**A0A147BL70 (Putative formyltetrahydrofolate dehydrogenase), Ixodes ricinus**

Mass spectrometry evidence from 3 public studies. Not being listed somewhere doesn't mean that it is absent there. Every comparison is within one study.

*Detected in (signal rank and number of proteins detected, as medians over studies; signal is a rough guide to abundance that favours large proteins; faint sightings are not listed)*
  midgut [#200 of 820 (3 studies, 120 to 240)]

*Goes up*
  midgut of Ixodes ricinus nymphs | fully fed vs unfed | 2.8-fold (n=3)

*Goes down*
  midgut of Ixodes ricinus nymphs | two days of feeding vs unfed | 2.3-fold (n=3)
  midgut of adult female Ixodes ricinus ticks | 1 day of feeding vs unfed | 1.7-fold (n=3)
  midgut of adult female Ixodes ricinus ticks | 3 days of feeding vs unfed | 7.7-fold (n=3)
  midgut of adult female Ixodes ricinus ticks | 4 days after detachment vs unfed | 7.8-fold (n=3)
  midgut of adult female Ixodes ricinus ticks | 11 days after detachment vs unfed | 3.3-fold (n=3)